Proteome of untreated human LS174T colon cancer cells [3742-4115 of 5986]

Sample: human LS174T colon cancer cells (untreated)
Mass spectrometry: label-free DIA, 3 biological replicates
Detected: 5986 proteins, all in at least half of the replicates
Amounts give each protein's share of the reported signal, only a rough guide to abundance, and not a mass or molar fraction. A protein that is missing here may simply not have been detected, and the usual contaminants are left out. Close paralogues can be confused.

CWF19L2 (CWF19-like protein 2): 24 ppm, seen in 2 of 3; GM2A (Ganglioside GM2 activator): 23 ppm; MRPL32 (Large ribosomal subunit protein bL32m): 23 ppm; DYNLT1 (Dynein light chain Tctex-type 1): 23 ppm; CWC27 (Spliceosome-associated protein CWC27 homolog): 23 ppm; LYZ (Lysozyme C): 23 ppm; RPF1 (Ribosome production factor 1): 23 ppm; TACC2 (Transforming acidic coiled-coil-containing protein 2): 23 ppm; CFAP45 (Cilia- and flagella-associated protein 45): 23 ppm; URI1 (Unconventional prefoldin RPB5 interactor 1): 23 ppm; MBNL1 (Muscleblind-like protein 1): 23 ppm; STIM1 (Stromal interaction molecule 1): 23 ppm; FKBP9 (Peptidyl-prolyl cis-trans isomerase FKBP9): 23 ppm; DDX31 (ATP-dependent DNA helicase DDX31): 23 ppm; SAMD1 (Sterile alpha motif domain-containing protein 1): 23 ppm; PDSS2 (All trans-polyprenyl-diphosphate synthase PDSS2): 23 ppm; SERPINB8 (Serpin B8): 23 ppm; TRPM4 (Transient receptor potential cation channel subfamily M member 4): 23 ppm, seen in 2 of 3; WASHC5 (WASH complex subunit 5): 23 ppm; GABARAP (Gamma-aminobutyric acid receptor-associated protein): 23 ppm; THUMPD3 (tRNA (guanine(6)-N(2))-methyltransferase THUMP3): 23 ppm; EFL1 (Elongation factor-like GTPase 1): 23 ppm; NRBP1 (Nuclear receptor-binding protein): 23 ppm; WAPL (Wings apart-like protein homolog): 23 ppm; DECR2 (Peroxisomal 2,4-dienoyl-CoA reductase [(3E)-enoyl-CoA-producing]): 23 ppm; OAS3 (2'-5'-oligoadenylate synthase 3): 23 ppm; MRPL16 (Large ribosomal subunit protein uL16m): 23 ppm.
ITSN1 (Intersectin-1): 23 ppm; PHF10 (PHD finger protein 10): 23 ppm; CCNL1 (Cyclin-L1): 23 ppm; NADSYN1 (Glutamine-dependent NAD(+) synthetase): 23 ppm; AGO1 (Protein argonaute-1): 23 ppm; RBBP6 (E3 ubiquitin-protein ligase RBBP6): 23 ppm; INTS10 (Integrator complex subunit 10): 23 ppm; NAA30 (N-alpha-acetyltransferase 30): 23 ppm; RTN4IP1 (NAD(P)H oxidoreductase RTN4IP1, mitochondrial): 23 ppm; NFIC (Nuclear factor 1 C-type): 23 ppm; YIF1B (Protein YIF1B): 23 ppm; MED1 (Mediator of RNA polymerase II transcription subunit 1): 23 ppm; MCAT (Malonyl-CoA-acyl carrier protein transacylase, mitochondrial): 23 ppm; AKR1B10 (Aldo-keto reductase family 1 member B10): 23 ppm; YAF2 (YY1-associated factor 2): 23 ppm; PRKD2 (Serine/threonine-protein kinase D2): 23 ppm; HDAC3 (Histone deacetylase 3): 23 ppm, seen in 2 of 3; EEPD1 (Endonuclease/exonuclease/phosphatase family domain-containing protein 1): 23 ppm; BIRC6 (Dual E2 ubiquitin-conjugating enzyme/E3 ubiquitin-protein ligase BIRC6): 23 ppm; ANKS1A (Ankyrin repeat and SAM domain-containing protein 1A): 23 ppm; COX17 (Cytochrome c oxidase copper chaperone): 23 ppm; TSR2 (Pre-rRNA-processing protein TSR2 homolog): 23 ppm; PNPLA8 (Calcium-independent phospholipase A2-gamma): 23 ppm, seen in 2 of 3; SFSWAP (Splicing factor, suppressor of white-apricot homolog): 23 ppm; MAEA (E3 ubiquitin-protein transferase MAEA): 23 ppm; PTPMT1 (Phosphatidylglycerophosphatase and protein-tyrosine phosphatase 1): 23 ppm; ABAT (4-aminobutyrate aminotransferase, mitochondrial): 23 ppm.
LEMD3 (Inner nuclear membrane protein Man1): 23 ppm; SCAF8 (SR-related and CTD-associated factor 8): 23 ppm; DDX20 (Probable ATP-dependent RNA helicase DDX20): 23 ppm; KCTD14 (BTB/POZ domain-containing protein KCTD14): 23 ppm; NUP42 (Nucleoporin NUP42): 23 ppm; SRC (Proto-oncogene tyrosine-protein kinase Src): 23 ppm; CCDC88A (Girdin): 23 ppm, seen in 2 of 3; COG5 (Conserved oligomeric Golgi complex subunit 5): 23 ppm; CDK4 (Cyclin-dependent kinase 4): 23 ppm; SPG7 (Mitochondrial inner membrane m-AAA protease component paraplegin): 23 ppm; WDR45 (WD repeat domain phosphoinositide-interacting protein 4): 23 ppm; ARAF (Serine/threonine-protein kinase A-Raf): 23 ppm; EMC7 (Endoplasmic reticulum membrane protein complex subunit 7): 23 ppm; EML2 (Echinoderm microtubule-associated protein-like 2): 23 ppm; CNOT11 (CCR4-NOT transcription complex subunit 11): 23 ppm; STX18 (Syntaxin-18): 23 ppm; ATP6AP2 (Renin receptor): 23 ppm; RWDD4 (RWD domain-containing protein 4): 23 ppm; CCZ1B/CCZ1 (Vacuolar fusion protein CCZ1 homolog B): 23 ppm; ACTR5 (Actin-related protein 5): 23 ppm; PPFIA1 (Liprin-alpha-1): 23 ppm; TTC38 (Tetratricopeptide repeat protein 38): 23 ppm; WRAP53 (Telomerase Cajal body protein 1): 23 ppm; NOM1 (Nucleolar MIF4G domain-containing protein 1): 23 ppm; TDG (G/T mismatch-specific thymine DNA glycosylase): 23 ppm; OSBPL9 (Oxysterol-binding protein-related protein 9): 23 ppm; ABHD17B (Alpha/beta hydrolase domain-containing protein 17B): 23 ppm.
HTT (Huntingtin): 23 ppm; FADS3 (Fatty acid desaturase 3): 23 ppm; NEU1 (Sialidase-1): 23 ppm; ERLEC1 (Endoplasmic reticulum lectin 1): 23 ppm; FAM111A (Serine protease FAM111A): 22 ppm; TBK1 (Serine/threonine-protein kinase TBK1): 22 ppm; MAP2K3/MAP2K6 (Dual specificity mitogen-activated protein kinase kinase 3): 22 ppm; APH1A (Gamma-secretase subunit APH-1A): 22 ppm; ZBTB7A (Zinc finger and BTB domain-containing protein 7A): 22 ppm; SMYD5 (Protein-lysine N-trimethyltransferase SMYD5): 22 ppm; EIF2B2 (Translation initiation factor eIF2B subunit beta): 22 ppm; PPHLN1 (Periphilin-1): 22 ppm; LTN1 (E3 ubiquitin-protein ligase listerin): 22 ppm; PPL (Periplakin): 22 ppm; S100A10 (Protein S100-A10): 22 ppm; NAPG (Gamma-soluble NSF attachment protein): 22 ppm; TBPL1 (TATA box-binding protein-like 1): 22 ppm; INTS13 (Integrator complex subunit 13): 22 ppm; SKP2 (S-phase kinase-associated protein 2): 22 ppm; SOAT1 (Sterol O-acyltransferase 1): 22 ppm; MORC3 (MORC family CW-type zinc finger protein 3): 22 ppm; KDM2A (Lysine-specific demethylase 2A): 22 ppm; ECSIT (Evolutionarily conserved signaling intermediate in Toll pathway, mitochondrial): 22 ppm; GPAT4 (Glycerol-3-phosphate acyltransferase 4): 22 ppm; TP53I11 (Tumor protein p53-inducible protein 11): 22 ppm; OSBPL10 (Oxysterol-binding protein-related protein 10): 22 ppm; ING3 (Inhibitor of growth protein 3): 22 ppm.
TCEAL4 (Transcription elongation factor A protein-like 4): 22 ppm; WARS2 (Tryptophan--tRNA ligase, mitochondrial): 22 ppm; TNRC6B (Trinucleotide repeat-containing gene 6B protein): 22 ppm; SH2D4A (SH2 domain-containing protein 4A): 22 ppm; HDDC2 (5'-deoxynucleotidase HDDC2): 22 ppm; POMGNT2 (Protein O-linked-mannose beta-1,4-N-acetylglucosaminyltransferase 2): 22 ppm; AIDA (Axin interactor, dorsalization-associated protein): 22 ppm; CDK11A (Cyclin-dependent kinase 11A): 22 ppm; CCND1 (G1/S-specific cyclin-D1): 22 ppm; DAGLB (Diacylglycerol lipase-beta): 22 ppm; MRPL27 (Large ribosomal subunit protein bL27m): 22 ppm; ABHD17C (Alpha/beta hydrolase domain-containing protein 17C): 22 ppm; TMEM126B (Complex I assembly factor TMEM126B, mitochondrial): 22 ppm; PDK1 ([Pyruvate dehydrogenase (acetyl-transferring)] kinase isozyme 1, mitochondrial): 22 ppm; PIGO (GPI ethanolamine phosphate transferase 3, catalytic subunit): 22 ppm; USF1 (Upstream stimulatory factor 1): 22 ppm; TRMT10A (tRNA methyltransferase 10 homolog A): 22 ppm; TRMT6 (tRNA (adenine(58)-N(1))-methyltransferase non-catalytic subunit TRM6): 22 ppm; SARDH (Sarcosine dehydrogenase, mitochondrial): 22 ppm, seen in 2 of 3; REEP6 (Receptor expression-enhancing protein 6): 22 ppm; ORC2 (Origin recognition complex subunit 2): 22 ppm; LTBR (Tumor necrosis factor receptor superfamily member 3): 22 ppm; CTCF (Transcriptional repressor CTCF): 22 ppm; HSPA13 (Heat shock 70 kDa protein 13): 22 ppm; PDP1 ([Pyruvate dehydrogenase [acetyl-transferring]]-phosphatase 1, mitochondrial): 22 ppm, seen in 2 of 3; SH3GLB2 (Endophilin-B2): 22 ppm; CDC42BPG (Serine/threonine-protein kinase MRCK gamma): 22 ppm.
GUSB (Beta-glucuronidase): 22 ppm; HMMR (Hyaluronan mediated motility receptor): 22 ppm; WFS1 (Wolframin): 22 ppm; ARMC6 (Armadillo repeat-containing protein 6): 22 ppm; NFIA (Nuclear factor 1 A-type): 22 ppm; ZNF512 (Zinc finger protein 512): 22 ppm; EPS15 (Epidermal growth factor receptor substrate 15): 22 ppm; KIF15 (Kinesin-like protein KIF15): 22 ppm; TERF1 (Telomeric repeat-binding factor 1): 22 ppm; AKTIP (AKT-interacting protein): 22 ppm; TARBP2 (RISC-loading complex subunit TARBP2): 22 ppm; ARHGEF7 (Rho guanine nucleotide exchange factor 7): 22 ppm; DDB2 (DNA damage-binding protein 2): 22 ppm; BLTP3B (Bridge-like lipid transfer protein family member 3B): 22 ppm; TRAPPC1 (Trafficking protein particle complex subunit 1): 22 ppm; GTSE1 (G2 and S phase-expressed protein 1): 22 ppm; SH3KBP1 (SH3 domain-containing kinase-binding protein 1): 22 ppm; ITGAV (Integrin alpha-V): 22 ppm; CDKAL1 (Threonylcarbamoyladenosine tRNA methylthiotransferase): 22 ppm; GPALPP1 (GPALPP motifs-containing protein 1): 22 ppm; SPG21 (Maspardin): 22 ppm; PNPLA6 (Patatin-like phospholipase domain-containing protein 6): 22 ppm; SYNE1 (Nesprin-1): 22 ppm; CHAC2 (Glutathione-specific gamma-glutamylcyclotransferase 2): 22 ppm; BPHL (Serine hydrolase BPHL): 22 ppm; KNTC1 (Kinetochore-associated protein 1): 21 ppm; CHP1 (Calcineurin B homologous protein 1): 21 ppm.
CARS2 (Probable cysteine--tRNA ligase, mitochondrial): 21 ppm; COX11 (Cytochrome c oxidase assembly protein COX11, mitochondrial): 21 ppm; VPS36 (Vacuolar protein-sorting-associated protein 36): 21 ppm; ZBTB21 (Zinc finger and BTB domain-containing protein 21): 21 ppm; PTPRF (Receptor-type tyrosine-protein phosphatase F): 21 ppm; ZC3HAV1L (Zinc finger CCCH-type antiviral protein 1-like): 21 ppm; POLR1F (DNA-directed RNA polymerase I subunit RPA43): 21 ppm; FECH (Ferrochelatase, mitochondrial): 21 ppm; POP5 (Ribonuclease P/MRP protein subunit POP5): 21 ppm; CGGBP1 (CGG triplet repeat-binding protein 1): 21 ppm; VPS35L (VPS35 endosomal protein-sorting factor-like): 21 ppm; COPS7A (COP9 signalosome complex subunit 7a): 21 ppm; TRAPPC13 (Trafficking protein particle complex subunit 13): 21 ppm; PTPRA (Receptor-type tyrosine-protein phosphatase alpha): 21 ppm; BRCC3 (Lys-63-specific deubiquitinase BRCC36): 21 ppm; PLCD3 (1-phosphatidylinositol 4,5-bisphosphate phosphodiesterase delta-3): 21 ppm; RPP40 (Ribonuclease P protein subunit p40): 21 ppm; MT-ND5 (NADH-ubiquinone oxidoreductase chain 5): 21 ppm; ZCCHC7 (Zinc finger CCHC domain-containing protein 7): 21 ppm; SUV39H1 (Histone-lysine N-methyltransferase SUV39H1): 21 ppm; RXRB (Retinoic acid receptor RXR-beta): 21 ppm; WIPF2 (WAS/WASL-interacting protein family member 2): 21 ppm; GHDC (GH3 domain-containing protein): 21 ppm; TANC1 (Protein TANC1): 21 ppm; B3GNT3 (N-acetyllactosaminide beta-1,3-N-acetylglucosaminyltransferase 3): 21 ppm; GTF2H4 (General transcription factor IIH subunit 4): 21 ppm; RNF2 (E3 ubiquitin-protein ligase RING2): 21 ppm.
ARID1A (AT-rich interactive domain-containing protein 1A): 21 ppm; ZCCHC8 (Zinc finger CCHC domain-containing protein 8): 21 ppm; SYAP1 (Synapse-associated protein 1): 21 ppm; HDAC6 (Protein deacetylase HDAC6): 21 ppm; IAH1 (Isoamyl acetate-hydrolyzing esterase 1 homolog): 21 ppm; OGFOD3 (2-oxoglutarate and iron-dependent oxygenase domain-containing protein 3): 21 ppm; IFI30 (Gamma-interferon-inducible lysosomal thiol reductase): 21 ppm; GNPTG (N-acetylglucosamine-1-phosphotransferase subunit gamma): 21 ppm, seen in 2 of 3; SBNO1 (Protein strawberry notch homolog 1): 21 ppm; VARS2 (Valine--tRNA ligase, mitochondrial): 21 ppm; FAM91A1 (Protein FAM91A1): 21 ppm; CCDC97 (Coiled-coil domain-containing protein 97): 21 ppm; CHD8 (Chromodomain-helicase-DNA-binding protein 8): 21 ppm; LAMC1 (Laminin subunit gamma-1): 21 ppm; KHNYN (Protein KHNYN): 21 ppm; UXS1 (UDP-glucuronic acid decarboxylase 1): 21 ppm; SCAF4 (SR-related and CTD-associated factor 4): 21 ppm; CRABP2 (Cellular retinoic acid-binding protein 2): 21 ppm; RAD50 (DNA repair protein RAD50): 21 ppm; AVEN (Cell death regulator Aven): 21 ppm; PHF3 (PHD finger protein 3): 21 ppm; FTSJ1 (tRNA (cytidine(32)/guanosine(34)-2'-O)-methyltransferase): 21 ppm; DOCK7 (Dedicator of cytokinesis protein 7): 21 ppm; ZC3H13 (Zinc finger CCCH domain-containing protein 13): 21 ppm; PLD2 (Phospholipase D2): 21 ppm; DOCK1 (Dedicator of cytokinesis protein 1): 21 ppm; FBXL20 (F-box/LRR-repeat protein 20): 21 ppm.
GYS1 (Glycogen [starch] synthase, muscle): 21 ppm; CYBA (Cytochrome b-245 light chain): 21 ppm; SRCAP (Helicase SRCAP): 21 ppm; OTUD4 (OTU domain-containing protein 4): 21 ppm; PRR3 (Proline-rich protein 3): 21 ppm; C5orf24 (UPF0461 protein C5orf24): 21 ppm; ECD (Protein ecdysoneless homolog): 21 ppm; CHD2 (Chromodomain-helicase-DNA-binding protein 2): 21 ppm; IKBKG (NF-kappa-B essential modulator): 21 ppm; SKIC2 (Superkiller complex protein 2): 21 ppm; IFI35 (Interferon-induced 35 kDa protein): 21 ppm; CCNB1 (G2/mitotic-specific cyclin-B1): 21 ppm; DNAJC1 (DnaJ homolog subfamily C member 1): 21 ppm; C1orf198 (Uncharacterized protein C1orf198): 21 ppm; ACOX2 (Peroxisomal acyl-coenzyme A oxidase 2): 21 ppm; DHODH (Dihydroorotate dehydrogenase (quinone), mitochondrial): 21 ppm; COMMD2 (COMM domain-containing protein 2): 21 ppm; CNNM3 (Metal transporter CNNM3): 21 ppm; MPHOSPH6 (M-phase phosphoprotein 6): 21 ppm; STAP2 (Signal-transducing adaptor protein 2): 21 ppm; CDK7 (Cyclin-dependent kinase 7): 21 ppm; SLC39A6 (Zinc transporter ZIP6): 21 ppm; TMUB1 (Transmembrane and ubiquitin-like domain-containing protein 1): 20 ppm; TMEM87A (Transmembrane protein 87A): 20 ppm; USE1 (Vesicle transport protein USE1): 20 ppm; TYW3 (tRNA wybutosine-synthesizing protein 3 homolog): 20 ppm; GMFB (Glia maturation factor beta): 20 ppm.
MYOF (Myoferlin): 20 ppm; RRP36 (Ribosomal RNA processing protein 36 homolog): 20 ppm; SLC33A1 (Acetyl-coenzyme A transporter 1): 20 ppm; ABHD6 (Monoacylglycerol lipase ABHD6): 20 ppm; ARAP1 (Arf-GAP with Rho-GAP domain, ANK repeat and PH domain-containing protein 1): 20 ppm; NPTN (Neuroplastin): 20 ppm; CDC42BPA (Serine/threonine-protein kinase MRCK alpha): 20 ppm; STK38L (Serine/threonine-protein kinase 38-like): 20 ppm; CHMP6 (Charged multivesicular body protein 6): 20 ppm; TTC9C (Tetratricopeptide repeat protein 9C): 20 ppm; PLEKHG3 (Pleckstrin homology domain-containing family G member 3): 20 ppm; TMED3 (Transmembrane emp24 domain-containing protein 3): 20 ppm; UIMC1 (BRCA1-A complex subunit RAP80): 20 ppm; WASL (Actin nucleation-promoting factor WASL): 20 ppm; TUBGCP6 (Gamma-tubulin complex component 6): 20 ppm; NADK (NAD kinase): 20 ppm; TPRN (Taperin): 20 ppm; MAX (Protein max): 20 ppm; COX5A (Cytochrome c oxidase subunit 5A, mitochondrial): 20 ppm; IRGQ (Immunity-related GTPase family Q protein): 20 ppm; SH3GLB1 (Endophilin-B1): 20 ppm; FPGT (Fucose-1-phosphate guanylyltransferase): 20 ppm; EIF2D (Eukaryotic translation initiation factor 2D): 20 ppm; ERGIC2 (Endoplasmic reticulum-Golgi intermediate compartment protein 2): 20 ppm; TMEM161A (Transmembrane protein 161A): 20 ppm; SATB2 (DNA-binding protein SATB2): 20 ppm; VPS33B (Vacuolar protein sorting-associated protein 33B): 20 ppm.
OPA3 (Optic atrophy 3 protein): 20 ppm; MYO10 (Unconventional myosin-X): 20 ppm; CHPF (Chondroitin sulfate synthase 2): 20 ppm; PALLD (Palladin): 20 ppm; STAT2 (Signal transducer and activator of transcription 2): 20 ppm; VPS16 (Vacuolar protein sorting-associated protein 16 homolog): 20 ppm; EHF (ETS homologous factor): 20 ppm; ANAPC1 (Anaphase-promoting complex subunit 1): 20 ppm; BRD2 (Bromodomain-containing protein 2): 20 ppm; FMR1 (Fragile X messenger ribonucleoprotein 1): 20 ppm; MGA (MAX gene-associated protein): 20 ppm; PHF14 (PHD finger protein 14): 20 ppm; MGAT5 (Alpha-1,6-mannosylglycoprotein 6-beta-N-acetylglucosaminyltransferase A): 20 ppm; KIDINS220 (Kinase D-interacting substrate of 220 kDa): 20 ppm; STRN3 (Striatin-3): 20 ppm; CMTR2 (Cap-specific mRNA (nucleoside-2'-O-)-methyltransferase 2): 20 ppm; MGAT1 (Alpha-1,3-mannosyl-glycoprotein 2-beta-N-acetylglucosaminyltransferase): 20 ppm; STK4/STK3 (Serine/threonine-protein kinase 4): 20 ppm; PUDP (Pseudouridine-5'-phosphatase): 20 ppm; DCAF1 (DDB1- and CUL4-associated factor 1): 20 ppm; KIAA1671 (Uncharacterized protein KIAA1671): 20 ppm; ATOX1 (Copper transport protein ATOX1): 20 ppm; DHRS13 (Dehydrogenase/reductase SDR family member 13): 20 ppm; AKT1S1 (Proline-rich AKT1 substrate 1): 20 ppm; BCAS2 (Pre-mRNA-splicing factor SPF27): 20 ppm; POM121 (Nuclear envelope pore membrane protein POM 121): 20 ppm; UEVLD (Ubiquitin-conjugating enzyme E2 variant 3): 20 ppm.
TBCE (Tubulin-specific chaperone E): 20 ppm; RAB12 (Ras-related protein Rab-12): 20 ppm; DAAM1 (Disheveled-associated activator of morphogenesis 1): 20 ppm; SLC38A9 (Neutral amino acid transporter 9): 20 ppm, seen in 2 of 3; RNF31 (E3 ubiquitin-protein ligase RNF31): 20 ppm; BRD8 (Bromodomain-containing protein 8): 20 ppm; PPIL2 (RING-type E3 ubiquitin-protein ligase PPIL2): 20 ppm; LRCH1 (Leucine-rich repeat and calponin homology domain-containing protein 1): 20 ppm; CLYBL (Citramalyl-CoA lyase, mitochondrial): 20 ppm; RSBN1L (Lysine-specific demethylase RSBN1L): 20 ppm; RPTOR (Regulatory-associated protein of mTOR): 20 ppm; RAD54B (DNA repair and recombination protein RAD54B): 20 ppm; ATP5MJ (ATP synthase F(0) complex subunit j, mitochondrial): 20 ppm; GPATCH8 (G patch domain-containing protein 8): 20 ppm; GOLGA5 (Golgin subfamily A member 5): 20 ppm; CADM4 (Cell adhesion molecule 4): 20 ppm; METTL16 (RNA N(6)-adenosine-methyltransferase METTL16): 20 ppm, seen in 2 of 3; CMSS1 (Protein CMSS1): 20 ppm; SUGP1 (SURP and G-patch domain-containing protein 1): 20 ppm; WASHC3 (WASH complex subunit 3): 20 ppm; PI4K2A (Phosphatidylinositol 4-kinase type 2-alpha): 20 ppm; CAMSAP1 (Calmodulin-regulated spectrin-associated protein 1): 20 ppm; SFXN4 (Sideroflexin-4): 20 ppm; NFYA (Nuclear transcription factor Y subunit alpha): 20 ppm; DHX32 (Putative pre-mRNA-splicing factor ATP-dependent RNA helicase DHX32): 20 ppm; RSRC2 (Arginine/serine-rich coiled-coil protein 2): 20 ppm; PPP4R1 (Serine/threonine-protein phosphatase 4 regulatory subunit 1): 20 ppm.
PRIM2 (DNA primase large subunit): 20 ppm; HSF1 (Heat shock factor protein 1): 20 ppm; TRIM24 (Transcription intermediary factor 1-alpha): 20 ppm; NEMF (Ribosome quality control complex subunit NEMF): 20 ppm; GBA2 (Non-lysosomal glucosylceramidase): 20 ppm; VAMP3 (Vesicle-associated membrane protein 3): 20 ppm; C18orf32 (UPF0729 protein C18orf32): 19 ppm; C1GALT1C1 (C1GALT1-specific chaperone 1): 19 ppm; TMEM168 (Transmembrane protein 168): 19 ppm; MFN1 (Mitofusin-1): 19 ppm; AKR1C1 (Aldo-keto reductase family 1 member C1): 19 ppm; NOP10 (H/ACA ribonucleoprotein complex subunit 3): 19 ppm; ENDOG (Endonuclease G, mitochondrial): 19 ppm; PHRF1 (PHD and RING finger domain-containing protein 1): 19 ppm; SMAD4 (Mothers against decapentaplegic homolog 4): 19 ppm; KIF13B (Kinesin-like protein KIF13B): 19 ppm; LRSAM1 (E3 ubiquitin-protein ligase LRSAM1): 19 ppm; RBM5 (RNA-binding protein 5): 19 ppm; TIMM29 (Mitochondrial import inner membrane translocase subunit Tim29): 19 ppm; ICOSLG (ICOS ligand): 19 ppm; DYNLT3 (Dynein light chain Tctex-type 3): 19 ppm; COG6 (Conserved oligomeric Golgi complex subunit 6): 19 ppm; COG8 (Conserved oligomeric Golgi complex subunit 8): 19 ppm; SYVN1 (E3 ubiquitin-protein ligase synoviolin): 19 ppm; HIP1 (Huntingtin-interacting protein 1): 19 ppm; HPD (4-hydroxyphenylpyruvate dioxygenase): 19 ppm; AGRN (Agrin): 19 ppm.
TRMT1L (tRNA (guanine(27)-N(2))-dimethyltransferase): 19 ppm; FLVCR1 (Choline/ethanolamine transporter FLVCR1): 19 ppm; UBE2H (Ubiquitin-conjugating enzyme E2 H): 19 ppm; FDX1 (Adrenodoxin, mitochondrial): 19 ppm; FNTA (Protein farnesyltransferase/geranylgeranyltransferase type-1 subunit alpha): 19 ppm; CMTM6 (CKLF-like MARVEL transmembrane domain-containing protein 6): 19 ppm, seen in 2 of 3; BTAF1 (TATA-binding protein-associated factor 172): 19 ppm; RBPJ (Recombining binding protein suppressor of hairless): 19 ppm; UBE2J1 (Ubiquitin-conjugating enzyme E2 J1): 19 ppm; MED20 (Mediator of RNA polymerase II transcription subunit 20): 19 ppm; MAN1B1 (Endoplasmic reticulum mannosyl-oligosaccharide 1,2-alpha-mannosidase): 19 ppm; C1orf122 (Uncharacterized protein C1orf122): 19 ppm; SLAIN2 (SLAIN motif-containing protein 2): 19 ppm; CDYL (Chromodomain Y-like protein): 19 ppm; FTO (Alpha-ketoglutarate-dependent dioxygenase FTO): 19 ppm; FHIP2A (FHF complex subunit HOOK interacting protein 2A): 19 ppm; MTERF4 (Transcription termination factor 4, mitochondrial): 19 ppm; PTER (N-acetyltaurine hydrolase): 19 ppm; ZC3HC1 (Zinc finger C3HC-type protein 1): 19 ppm; TRAPPC5 (Trafficking protein particle complex subunit 5): 19 ppm; CENPM (Centromere protein M): 19 ppm; FNDC3B (Fibronectin type III domain-containing protein 3B): 19 ppm; GTF2H1 (General transcription factor IIH subunit 1): 19 ppm.